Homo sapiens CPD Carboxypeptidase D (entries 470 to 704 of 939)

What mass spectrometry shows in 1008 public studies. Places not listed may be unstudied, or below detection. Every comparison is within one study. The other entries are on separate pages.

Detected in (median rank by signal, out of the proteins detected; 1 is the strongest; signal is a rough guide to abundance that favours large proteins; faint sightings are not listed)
  CD4+ T cells | no. 3300 of 7700 (1 study)
  honeycomb cyst airway | no. 2300 of 3500 (1 study)
  Ramos cells | no. 3100 of 6600 (3 studies, 2000 to 4600)
  BxPC-3 cells | no. 2200 of 3400 (2 studies)
  Panc 10.05 cells | no. 2800 of 5500 (1 study)
  kidney tubules | no. 2700 of 5000 (1 study)
  glioblastoma primary cells | no. 2200 of 3200 (1 study)
  DLD-1 cells | no. 3700 of 9300 (2 studies, 3200 to 4300)
  bone marrow mesenchymal stromal cells | no. 2700 of 4800 (2 studies, 2400 to 3000)
  AC16 cells | no. 3100 of 6500 (2 studies, 2500 to 3800)
  SK-N-SH cells (Homo sapiens with West Nile virus) | no. 2200 of 3200 (1 study)
  ileum | no. 2300 of 3500 (1 study)
  NCI-H2030 cells | no. 2900 of 5600 (2 studies, 2400 to 3400)
  iPSC-derived cardiomyocyte differentiation culture | no. 2600 of 4400 (1 study)
  UPMM3 cells | no. 2300 of 3200 (1 study)
  pheochromocytoma cells | no. 2400 of 3600 (1 study)
  stem cell-derived cardiomyocyte aggregates | no. 2500 of 4000 (1 study)
  MM.1S cells | no. 3000 of 5600 (4 studies, 1900 to 3100)
  lymphoma cell lines | no. 3900 of 9100 (1 study)
  trophectoderm-like cells | no. 3800 of 8600 (1 study)
  gingival fibroblasts (Homo sapiens with Human alphaherpesvirus 1) | no. 2900 of 5200 (1 study)
  patient-derived tumoroids | no. 3300 of 6600 (1 study)
  BLM cells | no. 3600 of 7700 (1 study)
  melanoma | no. 3500 of 7400 (2 studies, 2900 to 4100)
  breast | no. 3300 of 6600 (2 studies, 2900 to 3700)
  craniopharyngioma | no. 2500 of 3600 (1 study)
  NLF cells | no. 2400 of 3600 (1 study)
  endothelial cells | no. 2700 of 4300 (1 study)
  iPSC-derived midbrain dopaminergic neurons | no. 3400 of 6800 (2 studies, 2800 to 3900)
  hippocampal graft (Homo sapiens with Mus musculus) | no. 3600 of 7600 (1 study)
  SW480 and SW620 cells | no. 2500 of 3700 (1 study)
  MEG-01 cells | no. 3500 of 7300 (2 studies, 2000 to 5000)
  jejunal enterocytes | no. 3200 of 6200 (1 study)
  SK-N-BE(2) cells | no. 3300 of 6600 (2 studies, 2400 to 4200)
  jejunal mucosa | no. 3300 of 6400 (1 study)
  HaCaT cells (Homo sapiens with Human alphaherpesvirus 1) | no. 3400 of 6600 (1 study)
  luminal progenitor cells | no. 3200 of 5800 (1 study)
  KGN cells | no. 2800 of 4600 (2 studies, 2200 to 3400)
  AsPC-1 cells | no. 3400 of 6700 (1 study)
  TIG-3 cells | no. 3400 of 6700 (1 study)
  urothelial tumoroids | no. 2600 of 3800 (1 study)
  cerebral cortex | no. 3100 of 5500 (3 studies, 2100 to 3100)
  KG-1 cells | no. 3300 of 6000 (1 study)
  LS174T cells | no. 2900 of 4700 (2 studies, 2300 to 3500)
  liver metastasis | no. 3500 of 7000 (1 study)
  SaOS-2 cells | no. 3100 of 5400 (2 studies, 2200 to 4100)
  ChiPS4 cells | no. 2600 of 3900 (1 study)
  lung microvascular endothelial cells | no. 2900 of 4600 (1 study)
  ERα-CALUX cells | no. 3000 of 4700 (1 study)
  frontal cortex | no. 2800 of 4100 (1 study)
  SK-MEL-2 cells | no. 3500 of 6600 (1 study)
  limbal epithelial stem cells | no. 2800 of 4100 (1 study)
  Jurkat cells | no. 3800 of 7500 (7 studies, 1900 to 4900)
  organotypic epidermis | no. 3600 of 6700 (1 study)
  liver | no. 3100 of 5000 (12 studies, middle half 2900 to 3400)
  articular chondrocytes | no. 3800 of 7200 (1 study)
  hippocampus | no. 3100 of 4800 (1 study)
  T-ALL cells | no. 3900 of 7500 (1 study)
  urinary bladder | no. 3000 of 4600 (1 study)
  temporal artery | no. 2900 of 4200 (1 study)
  AML cells | no. 3500 of 6000 (3 studies, 2900 to 3500)
  myotubes | no. 3100 of 4800 (1 study)
  peripheral blood AML blasts | no. 3400 of 5500 (1 study)
  iPSC-derived macrophages | no. 4400 of 9100 (1 study)
  ES-2 cells | no. 3200 of 4800 (1 study)
  heart left ventricle | no. 3900 of 6800 (2 studies, 2300 to 5400)
  Ewing sarcoma xenograft tumors (Homo sapiens with Mus musculus) | no. 3500 of 5600 (1 study)
  LP-1 cells | no. 4300 of 8100 (1 study)
  colorectal tumor | no. 3700 of 6100 (3 studies, 2700 to 3900)
  LM3 cells | no. 3500 of 5300 (1 study)
  telencephalic organoids | no. 3700 of 5900 (1 study)
  skin | no. 3400 of 5000 (2 studies, 3300 to 3600)
  SNU-387 cells | no. 3800 of 6300 (2 studies, 3000 to 4600)
  SK-MEL-147 cells | no. 4400 of 8000 (1 study)
  leukemic stem/progenitor cells | no. 4400 of 7800 (1 study)
  SEM cells | no. 4500 of 8100 (1 study)
  OV81.2 cells | no. 4300 of 7200 (1 study)
  kidney tubulointerstitium | no. 4200 of 6800 (1 study)
  ovarian tumor | no. 4400 of 7300 (3 studies, 2200 to 4600)
  vertebra | no. 3900 of 5700 (1 study)
  head and neck squamous cell carcinoma tumor | no. 5000 of 9200 (1 study)
  synovial fibroblasts | no. 4000 of 6000 (1 study)
  CD34+ hematopoietic stem/progenitor cells | no. 4400 of 7000 (1 study)
  THP-1 macrophages (Homo sapiens with Vaccinia virus) | no. 4500 of 7200 (1 study)
  skin organoid epidermis | no. 4500 of 7100 (1 study)
  OPM-2 cells | no. 4800 of 8100 (1 study)
  CD8+ CAR-T cells | no. 4400 of 6400 (1 study)
  HMy2.C1R cells | no. 5200 of 7700 (1 study)

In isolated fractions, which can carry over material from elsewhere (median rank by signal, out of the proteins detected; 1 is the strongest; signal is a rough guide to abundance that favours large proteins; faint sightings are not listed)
  Expi293F cells, extracellular vesicles | no. 53 of 2900 (1 study)
  A549 cells, late endosomes (Homo sapiens with Influenza A virus) | no. 130 of 7200 (1 study)
  Caco-2 cells, membranes | no. 81 of 2600 (1 study)
  metastatic melanoma tissue, extracellular vesicles | no. 140 of 6000 (1 study)
  HepG2 cells, mitochondria | no. 81 of 1700 (1 study)
  plasma cells, cell surface | no. 120 of 3500 (1 study)
  Huh7 cells, cytoplasm | no. 170 of 5700 (1 study)
  kidney organoids, cell surface | no. 46 of 350 (1 study)
  A549 cells, early endosomes (Homo sapiens with Influenza A virus) | no. 220 of 7400 (1 study)
  SK-BR-3 cells, membranes | no. 140 of 2500 (1 study)
  HF-TERT fibroblasts, cell surface (Homo sapiens with human cytomegalovirus) | no. 110 of 1700 (1 study)
  lung adenocarcinoma cell lines, membranes | no. 150 of 2200 (1 study)
  HCC4018 cells, culture medium | no. 140 of 1500 (1 study)
  HFFF-TERT fibroblasts, cell surface | no. 220 of 1900 (2 studies, 180 to 260)
  PANC-1 cells, cell surface | no. 190 of 1400 (1 study)
  fibroblasts, organelles | no. 450 of 6700 (1 study)
  MRC-5 cells, membranes | no. 290 of 2800 (1 study)
  Caco-2 cells, extracellular vesicles | no. 230 of 1700 (1 study)
  HEK293T cells, extracellular vesicles | no. 280 of 2300 (4 studies, 10 to 360)
  NB-EBC1 cells, plasma membrane | no. 410 of 5000 (1 study)
  myoblasts, membranes | no. 320 of 3000 (1 study)
  ARPE-19 cells, late endosomes | no. 290 of 2400 (1 study)
  MIA PaCa-2 cells, culture medium | no. 200 of 1100 (1 study)
  PANC-1 cells, culture medium | no. 220 of 1200 (1 study)
  NBL-S cells, plasma membrane | no. 440 of 4800 (1 study)
  LAPC-4 cells, extracellular vesicles | no. 490 of 5600 (1 study)
  fibroblasts, organelles (Homo sapiens with Murine respirovirus) | no. 540 of 6700 (1 study)
  nasal epithelial cells, mucus | no. 440 of 4000 (1 study)
  bronchial epithelial cells, mucus | no. 450 of 4000 (1 study)
  H2228 cells, culture medium | no. 270 of 1300 (1 study)
  HEK293T cells, lysosomes | no. 380 of 2600 (1 study)
  SH-SY5Y cells, plasma membrane | no. 510 of 4600 (1 study)
  pancreatic ductal adenocarcinoma cells, secretome | no. 420 of 3100 (1 study)
  HBEC34-KT cells, culture medium | no. 290 of 1400 (1 study)
  MOLM-13 cells, mitochondria | no. 380 of 2100 (1 study)
  N/TERT keratinocytes, cell surface | no. 460 of 2800 (1 study)
  HEK293T cells, REEP5-positive ER membrane vesicles | no. 520 of 3700 (1 study)
  iPSC-derived astrocytes, extracellular vesicles (Homo sapiens with JC polyomavirus) | no. 520 of 3600 (1 study)
  HEK293 cells, mitochondria | no. 510 of 3400 (5 studies, 140 to 850)
  adipocytes, mitochondria | no. 410 of 2000 (1 study)
  NCI-H2081 cells, culture medium | no. 350 of 1400 (1 study)
  IMR-5 cells, plasma membrane | no. 660 of 4500 (1 study)
  SK-N-BE(2)-C cells, plasma membrane | no. 690 of 4900 (1 study)
  PNT2 cells, membranes | no. 540 of 3000 (1 study)
  COLO 205 cells, extracellular vesicles | no. 450 of 2100 (1 study)
  HEK293 cells, soluble fraction | no. 660 of 4300 (1 study)
  K562 cells, lysosomes | no. 620 of 3700 (1 study)
  NCI-H358 cells in decellularized lung scaffold, extracellular matrix extract (Homo sapiens with Rattus norvegicus) | no. 550 of 3000 (1 study)
  ARPE-19 cells, early endosomes | no. 520 of 2600 (1 study)
  kidney organoids, cellular fraction | no. 660 of 4100 (1 study)
  NLF cells, plasma membrane | no. 680 of 4300 (1 study)
  MDA-MB-231 cells, culture medium | no. 560 of 2800 (2 studies, 380 to 740)
  RPMI 8226 cells, cell surface | no. 570 of 2900 (2 studies, 470 to 680)
  fibroblasts, culture medium | no. 390 of 1300 (1 study)
  rhabdomyosarcoma cells, membranes | no. 730 of 4500 (1 study)
  HCT116 cells, membranes | no. 620 of 3100 (2 studies, 520 to 720)
  NGP cells, plasma membrane | no. 850 of 5500 (1 study)
  HEK293T cells, microsomes | no. 920 of 6400 (1 study)
  KM12L4a cells, culture medium | no. 610 of 2700 (1 study)
  neuroblastoma xenograft, plasma membrane | no. 760 of 4300 (1 study)
  SH-SY5Y cells, cell surface | no. 570 of 2300 (1 study)
  pancreatic stellate cells, cell surface | no. 520 of 1800 (1 study)
  HEK293T cells, FUS droplets | no. 600 of 2400 (1 study)
  trophectoderm stem cells, nanovesicles | no. 580 of 2100 (1 study)
  L363 cells, cell surface | no. 700 of 3000 (1 study)
  virions (Human betaherpesvirus 5 with Homo sapiens) | no. 690 of 2800 (1 study)
  glioblastoma cells, mitochondria-associated membranes | no. 1100 of 7500 (1 study)
  NCI-H358 tumoroids, extracellular matrix extract | no. 690 of 2500 (1 study)
  virions (Zaire ebolavirus with Homo sapiens) | no. 800 of 3300 (1 study)
  LNCaP cells, extracellular vesicles | no. 880 of 3800 (1 study)
  HEK293F cells, microsomes | no. 850 of 3500 (1 study)
  PANC-1 cells, extracellular vesicles | no. 730 of 2500 (1 study)
  HEK293F cells, cytoplasm | no. 1100 of 5700 (1 study)
  SK-N-AS cells, plasma membrane | no. 970 of 4400 (1 study)
  Kelly cells, plasma membrane | no. 850 of 3400 (1 study)
  T128 cells, cell surface | no. 780 of 2800 (1 study)
  retinal pigment epithelium, mitochondria-enriched fraction | no. 990 of 4100 (1 study)
  induced pluripotent stem cells, mitochondria-enriched membranes | no. 920 of 3300 (1 study)
  MDA-MB-231 cells, membranes | no. 1100 of 4300 (1 study)
  iPSC-derived astrocytes, extracellular vesicles | no. 990 of 3600 (1 study)
  vascular smooth muscle cells, extracellular vesicles | no. 1000 of 3900 (1 study)
  HCT116 cells, nucleus | no. 1200 of 4700 (1 study)
  fibroblasts, nucleus (Homo sapiens with Murine respirovirus) | no. 1500 of 6600 (1 study)
  fibroblasts, nucleus | no. 1600 of 6600 (1 study)
  engineered vascular tissue, soluble extract | no. 1700 of 8100 (1 study)
  IMR-90 cells, soluble fraction | no. 2000 of 7100 (1 study)

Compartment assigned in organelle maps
  plasma membrane | U2OS cells, iNeurons, A549 cells
  Golgi apparatus, including endosome and lysosome (UniProt gives cell membrane) | HCC827 cells, MCF7 cells, NCI-H322 cells, U251 cells

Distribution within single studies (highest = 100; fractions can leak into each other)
  biliary tract cancer cell lines 100, prostate cancer cell lines 59, pancreas cancer cell lines 59, kidney cancer cell lines 56, down to haematopoietic and lymphoid cancer cell lines 24
  SK-BR-3 cells 100, HCC1954 cells 75, HCC1569 cells 72, HCC70 cells 69, down to HCC1187 cells 45
  T47D cells 100, CAL-51 cells 76, HCC1419 cells 64, HCC38 cells 63, down to BT-20 cells 40
  MDA-MB-231 cells 100, SUM185PE cells 99, HCC2157 cells 65, MDA-MB-468 cells 49, down to HCC1599 cells 44
  hepatic stellate cells 100, hepatocytes 67, liver sinusoidal endothelial cells 54, Kupffer cells 13
  foreskin fibroblasts 100, embryoid bodies 64, induced pluripotent stem cells 52
  HT-29 cells 100, induced pluripotent stem cells 72, RKO cells 45
  SUP-B15 cells cell surface 100, SEM cells cell surface 75, TOM-1 cells cell surface 58, EBV B lymphoblastoid cells cell surface 37, down to BV-173 cells cell surface 36
  EOL-1 cells 100, MOLM-13 cells 90, ML-2 cells 84, PL-21 cells 67, down to UT-7 cells 1
  SK-MEL-1 cells 100, SK-MEL-3 cells 64, G-361 cells 51, RPMI-7951 cells 40, down to SH-4 cells 34
  TT cells 100, COR-L24 cells 30, SU.86.86 cells 26, KYSE-270 cells 13
  Caco-2 cells membranes 100, SK-BR-3 cells membranes 60, PNT2 cells membranes 21
  fractions of trophectoderm stem cells: nanovesicles 100, whole 30
  CAL-33 cells 100, HEK293T cells 89, SK-N-AS cells 50, Jurkat cells 42
  HCT116 cells 100, HEK293T cells 79, RPE1 cells 72, U2OS cells 51
  PLC/PRF/5 cells 100, Huh7 cells 47, Hep3B cells 41, SNU-182 cells 23, down to SNU-387 cells 5
  NCI-H1975 cells 100, A431 cells 66, LPS141 cells 52, BLM cells 49, down to Jurkat cells 20
  SW1990 cells 100, HPAC cells 68, PANC-1 cells 53, MIA PaCa-2 cells 39, down to AsPC-1 cells 26
  HepG2 cells 100, A549 cells 46, HEK293 cells 42, LNCaP cells 34, down to Jurkat cells 7
  PLC/PRF/5 cells 100, Huh7 cells 47, Hep3B cells 42, PH5CM-LTb1 cells 24, down to SNU-387 cells 5
  NCI-H1975 cells culture medium 100, NCI-H1437 cells culture medium 100, NCI-H23 cells culture medium 15
  astrocytes 100, GIN28 cells 45, GIN31 cells 44, GIN8 cells 38
  GIN31 cells membranes 100, astrocytes membranes 84, GIN8 cells membranes 67, GIN28 cells membranes 47
  A2780 cells 100, IGROV1 cells 92, SK-OV-3 cells 74, JHOC-5 cells 55, down to ES-2 cells 20
  NOMO-1 cells 100, MOLM-16 cells 18, K562 cells 18
  MDA-MB-231 cells 100, MCF10A cells 32, BT-549 cells 9
  fractions of HEK293T cells: REEP5-positive ER membrane vesicles 100, microsomes 63, whole 23
  fractions of HEK293T cells: microsomes 100, SEC61b-positive ER membrane vesicles 67, whole 31
  fractions of MDA-MB-231 cells: motile vesicles 100, blebbisomes 61, small extracellular vesicles 55, large extracellular vesicles 43

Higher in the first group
  6 Gy irradiation (48 h) vs untreated, in PBRM1 knockout cells [human 1BR3-hTERT immortalized fibroblasts]: 1.4x (n=2)
  long-term zinc treatment vs untreated [human 22Rv1 prostate cancer cells]: 2.3x (n=3)
  dBET6-resistant vs parental [human A1847 ovarian cancer cells]: 1.9x (n=4)
  thalidomide-degrader-resistant vs parental [human A1847 ovarian cancer cells]: 1.8x (n=4)
  PRDX6 knockdown vs control siRNA [human A549 lung carcinoma cells]: 1.8x (n=3)
  PRDX6 knockdown vs control siRNA, both with 4 Gy ionizing radiation [human A549 lung carcinoma cells]: 1.7x (n=3)
  term vs second trimester gestation [extracellular vesicles isolated from human amniotic fluid]: 3.5x (n=6)
  HIV-1 and SARS-CoV-2 co-infection vs mock [primary human brain astrocytes cultured from healthy cortical tissue]: 1.3x (n=3)
  triple-negative breast tumor vs matched adjacent non-tumor tissue [surgically resected breast tissue from patients with triple-negative breast cancer]: 1.8x (n=9)
  development group (neonates and infants) vs children and adults [brain microvessels isolated from post-mortem human cortex]: 2.2x (n=10)
  3 µM Compound X (18 h) vs DMSO vehicle [primary human intrahepatic cholangiocytes grown in culture]: 1.6x (n=3)
  Torin plus ATR inhibitor vs Torin alone [cultured human cells (FamB set)]: 1.4x (n=4)
  STM METTL3 inhibitor vs DMSO [cultured human cells]: 1.5x (n=4)
  conversion into adipocyte-like cells vs non-converted fibroblasts [normal human dermal fibroblasts cultured in vitro]: 1.7x (n=6)
  3D bioreactor vs 2D plate culture, supermeres [conditioned medium of human DiFi colorectal cancer cells]: quantified only in Supermere 3D (n=3)
  5 µM FRB44 vs untreated [patient-derived GNS166 glioma stem cells cultured as adherent neural stem cell cultures]: 1.5x (n=4)
  5 µM FRB56 vs untreated [patient-derived GNS166 glioma stem cells cultured as adherent neural stem cell cultures]: 1.7x (n=4)
  heat shock vs control [crude chromatin fraction of human HEK293 cells]: 1.6x (n=3)
  heat shock followed by recovery vs control [crude chromatin fraction of human HEK293 cells]: 2.1x (n=3)
  ATPAF1, ATPAF2 and FMC1 triple knockout vs wild type [mitoplasts from human HEK293 cells]: 1.6x (n=2)
  chronic heat stress 39 °C for 4 days vs 37 °C, Hsp90α knockout [human HEK293T cells]: 1.5x (n=3)
  LYSET knockout vs wild type [lysosomes purified from human HEK293T cells]: 2.4x (n=3)
  serum-free substitute vs fetal bovine serum at seeding, 1 week culture [3D spheroids of primary human hepatocytes]: 2.4x (n=4)
  serum-free substitute vs fetal bovine serum at seeding, 2 weeks culture [3D spheroids of primary human hepatocytes]: 2.2x (n=4)
  vaccinia virus infection (18 h) vs mock [human HFFF-TERT fibroblasts, cell-surface glycoprotein enrichment]: 1.9x (n=2)
  venetoclax-azacitidine resistant subline vs parental [human HL-60 acute myeloid leukemia cells]: 1.7x (n=4)
  sodium butyrate plus IL-5 (5 days) vs undifferentiated [human HL-60 clone 15 cells]: 1.6x (n=4)
  RSL3 vs vehicle (DMSO) [human HT-1080 fibrosarcoma cells]: 1.3x (n=3)
  ionizing radiation-induced senescence vs proliferating cells [human hTERT RPE-1 retinal pigment epithelial cells]: 2.1x (n=4)
  induced hepatocytes vs iPSCs, both control [induced hepatocytes differentiated from human iPSCs in culture vs human induced pluripotent stem cells]: 3.7x (n=5)